**At5g17190 (Endoplasmic reticulum transmembrane protein) in Arabidopsis thaliana**

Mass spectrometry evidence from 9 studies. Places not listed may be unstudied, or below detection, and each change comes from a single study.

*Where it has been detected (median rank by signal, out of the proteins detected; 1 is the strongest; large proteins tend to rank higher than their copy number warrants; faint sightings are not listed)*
- seed	#300 of 1000 (1 study)
- dry seed	#720 of 2800 (1 study)
- cultured cells	#960 of 3500 (3 studies, 700 to 2400)
- root	#1400 of 4700 (2 studies, 1200 to 1600)

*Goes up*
- 12-day-old Arabidopsis thaliana seedlings | snap33-1 mutant vs wild type | 1.7x (n=3)
- Arabidopsis thaliana plants | nitrogen starvation vs control with nitrogen, in atg5 knockout | 1.6x (n=4)
- Arabidopsis thaliana plants | carbon starvation vs control with carbon, in atg8 nine-gene mutant | quantified only in atg8 carbon starvation (n=4)